PIG-S Phosphatidylinositol glycan anchor biosynthesis class S, Drosophila melanogaster [Q9VC10]

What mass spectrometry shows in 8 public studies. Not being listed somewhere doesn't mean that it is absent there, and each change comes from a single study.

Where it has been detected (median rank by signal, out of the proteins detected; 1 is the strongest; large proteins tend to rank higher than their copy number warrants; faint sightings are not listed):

* S2R+ cells | #1300 of 4200 (1 study)
* prepupa | #2400 of 6900 (1 study)
* whole body | #2600 of 4300 (2 studies, 840 to 4300)
* testis | #3200 of 5700 (1 study)
* larva | #3200 of 5100 (2 studies, 2900 to 3400)

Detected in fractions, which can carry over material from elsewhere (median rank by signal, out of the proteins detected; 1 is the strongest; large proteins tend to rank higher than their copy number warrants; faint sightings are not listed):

* S2 cells, lipid droplets | #710 of 4100 (1 study)
* L2-4 cells, soluble nuclear extract | #950 of 3800 (1 study)
* L2-4 cells, final pellet | #910 of 3300 (1 study)
* L2-4 cells, membranes | #1100 of 3900 (1 study)

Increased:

* whole Drosophila melanogaster flies; germ-free vs conventionally reared: 2.2x (n=3)